# P0C913, Overexpressed in colon carcinoma 1 protein homolog in Mus musculus

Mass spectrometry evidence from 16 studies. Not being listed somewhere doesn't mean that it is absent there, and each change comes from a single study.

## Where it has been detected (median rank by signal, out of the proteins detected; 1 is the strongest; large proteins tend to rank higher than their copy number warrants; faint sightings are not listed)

* brain; rank 4100 of 7600 (3 studies, 3500 to 5300)
* thalamus; rank 4700 of 8800 (1 study)
* embryonic fibroblasts; rank 5200 of 8800 (1 study)
* cytotoxic T cells; rank 4500 of 6600 (1 study)
* T cells; rank 4900 of 7400 (1 study)
* striatum; rank 5200 of 8300 (2 studies, 5000 to 5400)
* testis; rank 5800 of 8600 (1 study)
* hippocampus; rank 5800 of 8400 (1 study)

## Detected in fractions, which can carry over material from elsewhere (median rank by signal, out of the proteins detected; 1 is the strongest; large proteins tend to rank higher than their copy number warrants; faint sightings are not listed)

* hippocampus, synaptosomes; rank 1300 of 5000 (1 study)

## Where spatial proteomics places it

* plasma membrane; E14TG2a cells

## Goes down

* 96 h vs 0 h — mouse embryonic stem cell-derived gastruloids — quantified only in 0 h (n=3)
* 120 h vs 0 h — mouse embryonic stem cell-derived gastruloids — quantified only in 0 h (n=3)

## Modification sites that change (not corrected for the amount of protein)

* S28 phosphorylation (P0C913): pilocarpine-induced status epilepticus vs mock treatment, both 4 h after, diazepam given to both — hippocampus of adult male C57BL/6N mice — 1.4x higher (n=4)
* S28 phosphorylation (P0C913): norepinephrine (30 min) vs untreated — isolated pancreatic islets of mice — 1.8x higher (n=3)